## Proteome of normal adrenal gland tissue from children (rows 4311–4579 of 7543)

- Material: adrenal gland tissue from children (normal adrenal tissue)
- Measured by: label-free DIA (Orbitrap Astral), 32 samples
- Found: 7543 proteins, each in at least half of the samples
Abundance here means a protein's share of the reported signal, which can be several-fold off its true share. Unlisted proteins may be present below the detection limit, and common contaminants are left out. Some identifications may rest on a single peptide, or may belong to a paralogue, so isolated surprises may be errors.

| gene | protein id | protein name | amount (ppm) | detected in |
| --- | --- | --- | --- | --- |
| SMARCD1 | Q96GM5 | SWI/SNF-related matrix-associated actin-dependent regulator of chromatin subfamily D member 1 | 21 | 32/32 |
| PCSK1N | Q9UHG2 | ProSAAS | 21 | 25/32 |
| DDX52 | Q9Y2R4 | Probable ATP-dependent RNA helicase DDX52 | 21 | 32/32 |
| RBCK1 | Q9BYM8 | RanBP-type and C3HC4-type zinc finger-containing protein 1 | 21 | 31/32 |
| TBC1D22B | Q9NU19 | TBC1 domain family member 22B | 21 | 31/32 |
| TBCC | Q15814 | Tubulin-specific chaperone C | 21 | 32/32 |
| PPP4R3A | Q6IN85 | Serine/threonine-protein phosphatase 4 regulatory subunit 3A | 21 | 32/32 |
| HACE1 | Q8IYU2 | E3 ubiquitin-protein ligase HACE1 | 21 | 31/32 |
| AMDHD1 | Q96NU7 | Probable imidazolonepropionase | 21 | 24/32 |
| TRPV2 | Q9Y5S1 | Transient receptor potential cation channel subfamily V member 2 | 21 | 30/32 |
| NIPBL | Q6KC79 | Nipped-B-like protein | 21 | 32/32 |
| CTSB | P07858 | Cathepsin B | 21 | 31/32 |
| TGOLN2 | O43493 | Trans-Golgi network integral membrane protein 2 | 21 | 31/32 |
| NMNAT3 | Q96T66 | Nicotinamide/nicotinic acid mononucleotide adenylyltransferase 3 | 21 | 30/32 |
| DUSP12 | Q9UNI6 | Dual specificity protein phosphatase 12 | 21 | 30/32 |
| CCN2 | P29279 | CCN family member 2 | 21 | 31/32 |
| SNX30 | Q5VWJ9 | Sorting nexin-30 | 21 | 32/32 |
| LRPAP1 | P30533 | Alpha-2-macroglobulin receptor-associated protein | 21 | 32/32 |
| SCARF2 | Q96GP6 | Scavenger receptor class F member 2 | 21 | 30/32 |
| L1CAM | P32004 | Neural cell adhesion molecule L1 | 21 | 28/32 |
| METTL3 | Q86U44 | N(6)-adenosine-methyltransferase catalytic subunit METTL3 | 21 | 31/32 |
| NT5E | P21589 | 5'-nucleotidase | 21 | 32/32 |
| PHKA1 | P46020 | Phosphorylase b kinase regulatory subunit alpha, skeletal muscle isoform | 21 | 30/32 |
| DLK1 | P80370 | Protein delta homolog 1 | 21 | 27/32 |
| PLIN1 | O60240 | Perilipin-1 | 21 | 24/32 |
| ATR | Q13535 | Serine/threonine-protein kinase ATR | 21 | 30/32 |
| ASAP1 | Q9ULH1 | Arf-GAP with SH3 domain, ANK repeat and PH domain-containing protein 1 | 21 | 32/32 |
| CPNE8 | Q86YQ8 | Copine-8 | 21 | 26/32 |
| PARP14 | Q460N5 | Protein mono-ADP-ribosyltransferase PARP14 | 21 | 31/32 |
| FER | P16591 | Tyrosine-protein kinase Fer | 21 | 32/32 |
| DCAF7 | P61962 | DDB1- and CUL4-associated factor 7 | 21 | 32/32 |
| AFF1 | P51825 | AF4/FMR2 family member 1 | 21 | 32/32 |
| RUFY2 | Q8WXA3 | RUN and FYVE domain-containing protein 2 | 21 | 32/32 |
| EIF3I | Q13347 | Eukaryotic translation initiation factor 3 subunit I | 21 | 32/32 |
| RRAGC | Q9HB90 | Ras-related GTP-binding protein C | 21 | 32/32 |
| SLIT3 | O75094 | Slit homolog 3 protein | 21 | 30/32 |
| GOLPH3 | Q9H4A6 | Golgi phosphoprotein 3 | 21 | 32/32 |
| RUSF1 | Q96GQ5 | RUS family member 1 | 21 | 31/32 |
| WTAP | Q15007 | Pre-mRNA-splicing regulator WTAP | 21 | 32/32 |
| DHRS13 | Q6UX07 | Dehydrogenase/reductase SDR family member 13 | 21 | 25/32 |
| TFB2M | Q9H5Q4 | Dimethyladenosine transferase 2, mitochondrial | 21 | 31/32 |
| KIF3A | Q9Y496 | Kinesin-like protein KIF3A | 21 | 31/32 |
| SBF2 | Q86WG5 | Myotubularin-related protein 13 | 21 | 32/32 |
| PLA2G4C | Q9UP65 | Cytosolic phospholipase A2 gamma | 21 | 29/32 |
| PTH1R | Q03431 | Parathyroid hormone/parathyroid hormone-related peptide receptor | 21 | 26/32 |
| PUDP | Q08623 | Pseudouridine-5'-phosphatase | 21 | 28/32 |
| PGM2L1 | Q6PCE3 | Glucose 1,6-bisphosphate synthase | 21 | 31/32 |
| RFX1 | P22670 | MHC class II regulatory factor RFX1 | 21 | 30/32 |
| PYROXD2 | Q8N2H3 | Pyridine nucleotide-disulfide oxidoreductase domain-containing protein 2 | 21 | 24/32 |
| SYTL5 | Q8TDW5 | Synaptotagmin-like protein 5 | 21 | 27/32 |
| PTEN | P60484 | Phosphatidylinositol 3,4,5-trisphosphate 3-phosphatase and dual-specificity protein phosphatase PTEN | 21 | 32/32 |
| CUL4A | Q13619 | Cullin-4A | 21 | 32/32 |
| STARD3NL | O95772 | STARD3 N-terminal-like protein | 21 | 29/32 |
| ADAP2 | Q9NPF8 | Arf-GAP with dual PH domain-containing protein 2 | 21 | 32/32 |
| TMEM184C | Q9NVA4 | Transmembrane protein 184C | 21 | 29/32 |
| ATG2B | Q96BY7 | Autophagy-related protein 2 homolog B | 21 | 31/32 |
| MED12 | Q93074 | Mediator of RNA polymerase II transcription subunit 12 | 21 | 32/32 |
| NT5C3A | Q9H0P0 | Cytosolic 5'-nucleotidase 3A | 21 | 32/32 |
| JAK1 | P23458 | Tyrosine-protein kinase JAK1 | 21 | 32/32 |
| PHF5A | Q7RTV0 | PHD finger-like domain-containing protein 5A | 21 | 26/32 |
| HDAC1 | Q13547 | Histone deacetylase 1 | 21 | 30/32 |
| SOS1 | Q07889 | Son of sevenless homolog 1 | 21 | 32/32 |
| RPS19BP1 | Q86WX3 | Active regulator of SIRT1 | 21 | 32/32 |
| RPRD2 | Q5VT52 | Regulation of nuclear pre-mRNA domain-containing protein 2 | 21 | 31/32 |
| ADIPOQ | Q15848 | Adiponectin | 20 | 31/32 |
| ATAD2B | Q9ULI0 | ATPase family AAA domain-containing protein 2B | 20 | 26/32 |
| DMAP1 | Q9NPF5 | DNA methyltransferase 1-associated protein 1 | 20 | 32/32 |
| ZPR1 | O75312 | Zinc finger protein ZPR1 | 20 | 32/32 |
| SUGP1 | Q8IWZ8 | SURP and G-patch domain-containing protein 1 | 20 | 31/32 |
| POMGNT2 | Q8NAT1 | Protein O-linked-mannose beta-1,4-N-acetylglucosaminyltransferase 2 | 20 | 31/32 |
| IPO13 | O94829 | Importin-13 | 20 | 31/32 |
| ARRB2 | P32121 | Beta-arrestin-2 | 20 | 32/32 |
| CEBPB | P17676 | CCAAT/enhancer-binding protein beta | 20 | 30/32 |
| FAM177A1 | Q8N128 | Protein FAM177A1 | 20 | 32/32 |
| TMEM259 | Q4ZIN3 | Membralin | 20 | 32/32 |
| PABIR1 | Q96E09 | PPP2R1A-PPP2R2A-interacting phosphatase regulator 1 | 20 | 31/32 |
| TMEM218 | A2RU14 | Transmembrane protein 218 | 20 | 24/32 |
| LIG4 | P49917 | DNA ligase 4 | 20 | 29/32 |
| PHYKPL | Q8IUZ5 | 5-phosphohydroxy-L-lysine phospho-lyase | 20 | 31/32 |
| CBX5 | P45973 | Chromobox protein homolog 5 | 20 | 30/32 |
| BMS1 | Q14692 | Ribosome biogenesis protein BMS1 homolog | 20 | 32/32 |
| LRP4 | O75096 | Low-density lipoprotein receptor-related protein 4 | 20 | 32/32 |
| HGSNAT | Q68CP4 | Heparan-alpha-glucosaminide N-acetyltransferase | 20 | 31/32 |
| KIFBP | Q96EK5 | KIF-binding protein | 20 | 32/32 |
| DCPS | Q96C86 | m7GpppX diphosphatase | 20 | 32/32 |
| UBE4B | O95155 | Ubiquitin conjugation factor E4 B | 20 | 31/32 |
| NCF2 | P19878 | Neutrophil cytosol factor 2 | 20 | 32/32 |
| FADS1 | O60427 | Acyl-CoA (8-3)-desaturase | 20 | 31/32 |
| UBAP1 | Q9NZ09 | Ubiquitin-associated protein 1 | 20 | 31/32 |
| SLC49A4 | Q96SL1 | Solute carrier family 49 member 4 | 20 | 28/32 |
| TBC1D24 | Q9ULP9 | TBC1 domain family member 24 | 20 | 32/32 |
| PIGX | Q8TBF5 | GPI alpha-1,4-mannosyltransferase I, stabilizing subunit | 20 | 27/32 |
| CDK2 | P24941 | Cyclin-dependent kinase 2 | 20 | 32/32 |
| ETFRF1 | Q6IPR1 | Electron transfer flavoprotein regulatory factor 1 | 20 | 29/32 |
| TRAPPC2L | Q9UL33 | Trafficking protein particle complex subunit 2-like protein | 20 | 30/32 |
| MAPKAPK2 | P49137 | MAP kinase-activated protein kinase 2 | 20 | 32/32 |
| RNF11 | Q9Y3C5 | RING finger protein 11 | 20 | 29/32 |
| ADAM17 | P78536 | Disintegrin and metalloproteinase domain-containing protein 17 | 20 | 32/32 |
| VIRMA | Q69YN4 | Protein virilizer homolog | 20 | 32/32 |
| TMCO4 | Q5TGY1 | Transmembrane and coiled-coil domain-containing protein 4 | 20 | 27/32 |
| DNAJC10 | Q8IXB1 | DnaJ homolog subfamily C member 10 | 20 | 32/32 |
| DYM | Q7RTS9 | Dymeclin | 20 | 31/32 |
| NDUFB1 | O75438 | NADH dehydrogenase [ubiquinone] 1 beta subcomplex subunit 1 | 20 | 32/32 |
| PIK3R1 | P27986 | Phosphatidylinositol 3-kinase regulatory subunit alpha | 20 | 31/32 |
| CRTAP | O75718 | Cartilage-associated protein | 20 | 31/32 |
| UQCR10 | Q9UDW1 | Cytochrome b-c1 complex subunit 9 | 20 | 31/32 |
| AP3M2 | P53677 | AP-3 complex subunit mu-2 | 20 | 31/32 |
| ABHD6 | Q9BV23 | Monoacylglycerol lipase ABHD6 | 20 | 31/32 |
| PLK4 | O00444 | Serine/threonine-protein kinase PLK4 | 20 | 30/32 |
| ADNP | Q9H2P0 | Activity-dependent neuroprotector homeobox protein | 20 | 32/32 |
| PLOD2 | O00469 | Procollagen-lysine,2-oxoglutarate 5-dioxygenase 2 | 20 | 26/32 |
| GCC2 | Q8IWJ2 | GRIP and coiled-coil domain-containing protein 2 | 20 | 32/32 |
| RANBP17 | Q9H2T7 | Ran-binding protein 17 | 20 | 27/32 |
| LCP2 | Q13094 | Lymphocyte cytosolic protein 2 | 20 | 31/32 |
| USP46 | P62068 | Ubiquitin carboxyl-terminal hydrolase 46 | 20 | 32/32 |
| MCM7 | P33993 | DNA replication licensing factor MCM7 | 20 | 31/32 |
| ARG1 | P05089 | Arginase-1 | 20 | 32/32 |
| SRCAP | Q6ZRS2 | Helicase SRCAP | 20 | 31/32 |
| DDR2 | Q16832 | Discoidin domain-containing receptor 2 | 20 | 30/32 |
| FAM241B | Q96D05 | Protein FAM241B | 20 | 22/32 |
| LRP1B | Q9NZR2 | Low-density lipoprotein receptor-related protein 1B | 20 | 29/32 |
| DBR1 | Q9UK59 | Lariat debranching enzyme | 20 | 31/32 |
| UGGT2 | Q9NYU1 | UDP-glucose:glycoprotein glucosyltransferase 2 | 20 | 31/32 |
| MRPL4 | Q9BYD3 | Large ribosomal subunit protein uL4m | 20 | 30/32 |
| WDR24 | Q96S15 | GATOR2 complex protein WDR24 | 20 | 28/32 |
| EIF2B1 | Q14232 | Translation initiation factor eIF2B subunit alpha | 20 | 31/32 |
| HMBOX1 | Q6NT76 | Homeobox-containing protein 1 | 20 | 32/32 |
| FCGBP | Q9Y6R7 | IgGFc-binding protein | 20 | 31/32 |
| AMOTL1 | Q8IY63 | Angiomotin-like protein 1 | 20 | 27/32 |
| ATXN3 | P54252 | Ataxin-3 | 20 | 31/32 |
| NDUFS6 | O75380 | NADH dehydrogenase [ubiquinone] iron-sulfur protein 6, mitochondrial | 20 | 28/32 |
| AFG1L | Q8WV93 | AFG1-like ATPase | 20 | 31/32 |
| NRDE2 | Q9H7Z3 | Nuclear exosome regulator NRDE2 | 20 | 30/32 |
| CD163 | Q86VB7 | Scavenger receptor cysteine-rich type 1 protein M130 | 20 | 32/32 |
| BIRC6 | Q9NR09 | Dual E2 ubiquitin-conjugating enzyme/E3 ubiquitin-protein ligase BIRC6 | 20 | 32/32 |
| CEP131 | Q9UPN4 | Centrosomal protein of 131 kDa | 20 | 26/32 |
| SRXN1 | Q9BYN0 | Sulfiredoxin-1 | 20 | 26/32 |
| FRG1 | Q14331 | Protein FRG1 | 20 | 30/32 |
| HPS6 | Q86YV9 | BLOC-2 complex member HPS6 | 20 | 32/32 |
| TRIM16 | O95361 | Tripartite motif-containing protein 16 | 20 | 29/32 |
| CDKN2C | P42773 | Cyclin-dependent kinase 4 inhibitor C | 20 | 31/32 |
| MRPL18 | Q9H0U6 | Large ribosomal subunit protein uL18m | 20 | 31/32 |
| TH | P07101 | Tyrosine 3-monooxygenase | 20 | 25/32 |
| BUD13 | Q9BRD0 | BUD13 homolog | 20 | 32/32 |
| RPAP3 | Q9H6T3 | RNA polymerase II-associated protein 3 | 20 | 31/32 |
| ITGB4 | P16144 | Integrin beta-4 | 20 | 27/32 |
| MTA1 | Q13330 | Metastasis-associated protein MTA1 | 20 | 32/32 |
| POFUT2 | Q9Y2G5 | GDP-fucose protein O-fucosyltransferase 2 | 20 | 30/32 |
| ITGAD | Q13349 | Integrin alpha-D | 20 | 32/32 |
| PAIP1 | Q9H074 | Polyadenylate-binding protein-interacting protein 1 | 20 | 32/32 |
| MRPL28 | Q13084 | Large ribosomal subunit protein bL28m | 20 | 31/32 |
| HDAC7 | Q8WUI4 | Histone deacetylase 7 | 20 | 31/32 |
| CYRIA | Q9H0Q0 | CYFIP-related Rac1 interactor A | 20 | 32/32 |
| GABPB1 | Q06547 | GA-binding protein subunit beta-1 | 20 | 22/32 |
| MED16 | Q9Y2X0 | Mediator of RNA polymerase II transcription subunit 16 | 20 | 31/32 |
| MCM2 | P49736 | DNA replication licensing factor MCM2 | 20 | 32/32 |
| COLEC10 | Q9Y6Z7 | Collectin-10 | 20 | 20/32 |
| CHDH | Q8NE62 | Choline dehydrogenase, mitochondrial | 20 | 28/32 |
| PORCN | Q9H237 | Protein-serine O-palmitoleoyltransferase porcupine | 20 | 27/32 |
| MRPS18B | Q9Y676 | Small ribosomal subunit protein mS40 | 20 | 30/32 |
| SYNJ1 | O43426 | Synaptojanin-1 | 20 | 32/32 |
| C1orf122 | Q6ZSJ8 | Uncharacterized protein C1orf122 | 20 | 31/32 |
| AHSP | Q9NZD4 | Alpha-hemoglobin-stabilizing protein | 20 | 31/32 |
| NRBP2 | Q9NSY0 | Nuclear receptor-binding protein 2 | 20 | 28/32 |
| SFXN4 | Q6P4A7 | Sideroflexin-4 | 20 | 29/32 |
| RBFA | Q8N0V3 | Putative ribosome-binding factor A, mitochondrial | 20 | 26/32 |
| COMMD7 | Q86VX2 | COMM domain-containing protein 7 | 20 | 32/32 |
| RAP1GDS1 | P52306 | Rap1 GTPase-GDP dissociation stimulator 1 | 20 | 32/32 |
| SENP3 | Q9H4L4 | Sentrin-specific protease 3 | 20 | 31/32 |
| ACOX3 | O15254 | Peroxisomal acyl-coenzyme A oxidase 3 | 20 | 32/32 |
| PEX6 | Q13608 | Peroxisomal ATPase PEX6 | 20 | 31/32 |
| FNBP1 | Q96RU3 | Formin-binding protein 1 | 19 | 32/32 |
| ARHGAP25 | P42331 | Rho GTPase-activating protein 25 | 19 | 32/32 |
| SIL1 | Q9H173 | Nucleotide exchange factor SIL1 | 19 | 32/32 |
| NDUFAF7 | Q7L592 | Protein arginine methyltransferase NDUFAF7, mitochondrial | 19 | 32/32 |
| MTUS2 | Q5JR59 | Microtubule-associated tumor suppressor candidate 2 | 19 | 29/32 |
| CCDC91 | Q7Z6B0 | Coiled-coil domain-containing protein 91 | 19 | 30/32 |
| SNX8 | Q9Y5X2 | Sorting nexin-8 | 19 | 32/32 |
| WDFY3 | Q8IZQ1 | WD repeat and FYVE domain-containing protein 3 | 19 | 32/32 |
| GATD1 | Q8NB37 | Glutamine amidotransferase-like class 1 domain-containing protein 1 | 19 | 32/32 |
| FUNDC2 | Q9BWH2 | FUN14 domain-containing protein 2 | 19 | 30/32 |
| PSIP1 | O75475 | PC4 and SFRS1-interacting protein | 19 | 31/32 |
| MRPL43 | Q8N983 | Large ribosomal subunit protein mL43 | 19 | 31/32 |
| DOCK5 | Q9H7D0 | Dedicator of cytokinesis protein 5 | 19 | 32/32 |
| DUS3L | Q96G46 | tRNA-dihydrouridine(47) synthase [NAD(P)(+)]-like | 19 | 32/32 |
| ARFGAP3 | Q9NP61 | ADP-ribosylation factor GTPase-activating protein 3 | 19 | 30/32 |
| GEMIN4 | P57678 | Gem-associated protein 4 | 19 | 32/32 |
| CSNK1G2 | P78368 | Casein kinase I isoform gamma-2 | 19 | 31/32 |
| NAA25 | Q14CX7 | N-alpha-acetyltransferase 25, NatB auxiliary subunit | 19 | 31/32 |
| RIOX2 | Q8IUF8 | Ribosomal oxygenase 2 | 19 | 28/32 |
| FCHSD1 | Q86WN1 | F-BAR and double SH3 domains protein 1 | 19 | 30/32 |
| SPECC1 | Q5M775 | Cytospin-B | 19 | 31/32 |
| ATP2C1 | P98194 | Calcium-transporting ATPase type 2C member 1 | 19 | 31/32 |
| RXRB | P28702 | Retinoic acid receptor RXR-beta | 19 | 32/32 |
| MAP1A | P78559 | Microtubule-associated protein 1A | 19 | 31/32 |
| KRAS | P01116 | GTPase KRas | 19 | 32/32 |
| FOLR2 | P14207 | Folate receptor beta | 19 | 30/32 |
| VTI1A | Q96AJ9 | Vesicle transport through interaction with t-SNAREs homolog 1A | 19 | 31/32 |
| ILKAP | Q9H0C8 | Integrin-linked kinase-associated serine/threonine phosphatase 2C | 19 | 32/32 |
| SLC35B2 | Q8TB61 | Adenosine 3'-phospho 5'-phosphosulfate transporter 1 | 19 | 30/32 |
| LRCH1 | Q9Y2L9 | Leucine-rich repeat and calponin homology domain-containing protein 1 | 19 | 32/32 |
| NR3C1 | P04150 | Glucocorticoid receptor | 19 | 32/32 |
| RBM33 | Q96EV2 | RNA-binding protein 33 | 19 | 31/32 |
| NHP2 | Q9NX24 | H/ACA ribonucleoprotein complex subunit 2 | 19 | 30/32 |
| ATG16L1 | Q676U5 | Autophagy-related protein 16-1 | 19 | 30/32 |
| IGKV3D-15 | A0A087WSY6 | Immunoglobulin kappa variable 3D-15 | 19 | 19/32 |
| XIAP | P98170 | E3 ubiquitin-protein ligase XIAP | 19 | 32/32 |
| NUDT6 | P53370 | Nucleoside diphosphate-linked moiety X motif 6 | 19 | 24/32 |
| FOXRED1 | Q96CU9 | FAD-dependent oxidoreductase domain-containing protein 1 | 19 | 32/32 |
| WDR12 | Q9GZL7 | Ribosome biogenesis protein WDR12 | 19 | 30/32 |
| FLAD1 | Q8NFF5 | FAD synthase | 19 | 31/32 |
| GTF3C4 | Q9UKN8 | General transcription factor 3C polypeptide 4 | 19 | 32/32 |
| AGFG2 | O95081 | Arf-GAP domain and FG repeat-containing protein 2 | 19 | 31/32 |
| PDPK1 | O15530 | 3-phosphoinositide-dependent protein kinase 1 | 19 | 32/32 |
| DLG5 | Q8TDM6 | Disks large homolog 5 | 19 | 30/32 |
| NUP50 | Q9UKX7 | Nuclear pore complex protein Nup50 | 19 | 32/32 |
| HAUS4 | Q9H6D7 | HAUS augmin-like complex subunit 4 | 19 | 29/32 |
| DHRS1 | Q96LJ7 | Dehydrogenase/reductase SDR family member 1 | 19 | 31/32 |
| GPM6A | P51674 | Neuronal membrane glycoprotein M6-a | 19 | 27/32 |
| FYTTD1 | Q96QD9 | UAP56-interacting factor | 19 | 32/32 |
| WNT4 | P56705 | Protein Wnt-4 | 19 | 28/32 |
| NENF | Q9UMX5 | Neudesin | 19 | 32/32 |
| GTF3C2 | Q8WUA4 | General transcription factor 3C polypeptide 2 | 19 | 28/32 |
| IFT140 | Q96RY7 | Intraflagellar transport protein 140 homolog | 19 | 32/32 |
| RBFOX2 | O43251 | RNA binding protein fox-1 homolog 2 | 19 | 31/32 |
| ZMAT2 | Q96NC0 | Zinc finger matrin-type protein 2 | 19 | 30/32 |
| ARFGAP1 | Q8N6T3 | ADP-ribosylation factor GTPase-activating protein 1 | 19 | 32/32 |
| DVL3 | Q92997 | Segment polarity protein dishevelled homolog DVL-3 | 19 | 29/32 |
| NOL11 | Q9H8H0 | Nucleolar protein 11 | 19 | 31/32 |
| BCL10 | O95999 | B-cell lymphoma/leukemia 10 | 19 | 31/32 |
| FILIP1L | Q4L180 | Filamin A-interacting protein 1-like | 19 | 32/32 |
| RAB4A | P20338 | Ras-related protein Rab-4A | 19 | 32/32 |
| PLCG2 | P16885 | 1-phosphatidylinositol 4,5-bisphosphate phosphodiesterase gamma-2 | 19 | 32/32 |
| WARS2 | Q9UGM6 | Tryptophan--tRNA ligase, mitochondrial | 19 | 29/32 |
| PLCH1 | Q4KWH8 | 1-phosphatidylinositol 4,5-bisphosphate phosphodiesterase eta-1 | 19 | 26/32 |
| UQCC1 | Q9NVA1 | Ubiquinol-cytochrome c reductase complex assembly factor 1 | 19 | 32/32 |
| HBQ1 | P09105 | Hemoglobin subunit theta-1 | 19 | 30/32 |
| INTS4 | Q96HW7 | Integrator complex subunit 4 | 19 | 32/32 |
| ZFYVE16 | Q7Z3T8 | Zinc finger FYVE domain-containing protein 16 | 19 | 32/32 |
| ITPRID2 | P28290 | Protein ITPRID2 | 19 | 32/32 |
| F8A1 | P23610 | 40-kDa huntingtin-associated protein | 19 | 32/32 |
| ZNF354C | Q86Y25 | Zinc finger protein 354C | 19 | 16/32 |
| METTL15 | A6NJ78 | 12S rRNA N(4)-cytidine methyltransferase METTL15 | 19 | 32/32 |
| MYO1F | O00160 | Unconventional myosin-If | 19 | 32/32 |
| FNBP1L | Q5T0N5 | Formin-binding protein 1-like | 19 | 31/32 |
| UAP1 | Q16222 | UDP-N-acetylhexosamine pyrophosphorylase | 19 | 31/32 |
| TMPPE | Q6ZT21 | Transmembrane protein with metallophosphoesterase domain | 19 | 32/32 |
| MYO9B | Q13459 | Unconventional myosin-IXb | 19 | 32/32 |
| SYTL4 | Q96C24 | Synaptotagmin-like protein 4 | 19 | 32/32 |
| SRPX2 | O60687 | Sushi repeat-containing protein SRPX2 | 19 | 30/32 |
| TUSC2 | O75896 | Tumor suppressor candidate 2 | 19 | 27/32 |
| MYCBP2 | O75592 | E3 ubiquitin-protein ligase MYCBP2 | 19 | 32/32 |
| CDKN1B | P46527 | Cyclin-dependent kinase inhibitor 1B | 19 | 31/32 |
| DNAJC2 | Q99543 | DnaJ homolog subfamily C member 2 | 19 | 28/32 |
| RALBP1 | Q15311 | RalA-binding protein 1 | 19 | 32/32 |
| DMXL2 | Q8TDJ6 | DmX-like protein 2 | 19 | 30/32 |
| DDX51 | Q8N8A6 | ATP-dependent RNA helicase DDX51 | 19 | 32/32 |
| VRK1 | Q99986 | Serine/threonine-protein kinase VRK1 | 19 | 32/32 |
| CMTM6 | Q9NX76 | CKLF-like MARVEL transmembrane domain-containing protein 6 | 19 | 32/32 |
| ERCC5 | P28715 | DNA excision repair protein ERCC-5 | 19 | 29/32 |
| ACSS1 | Q9NUB1 | Acetyl-coenzyme A synthetase 2-like, mitochondrial | 19 | 32/32 |
| PIR | O00625 | Pirin | 19 | 31/32 |
| MPZ | P25189 | Myelin protein P0 | 19 | 25/32 |
| IQSEC2 | Q5JU85 | IQ motif and SEC7 domain-containing protein 2 | 19 | 27/32 |
| NLN | Q9BYT8 | Neurolysin, mitochondrial | 19 | 32/32 |
| NOLC1 | Q14978 | Nucleolar and coiled-body phosphoprotein 1 | 19 | 32/32 |
| TSR2 | Q969E8 | Pre-rRNA-processing protein TSR2 homolog | 19 | 30/32 |
| CAMKK2 | Q96RR4 | Calcium/calmodulin-dependent protein kinase kinase 2 | 19 | 30/32 |
| GSTZ1 | O43708 | Maleylacetoacetate isomerase | 19 | 28/32 |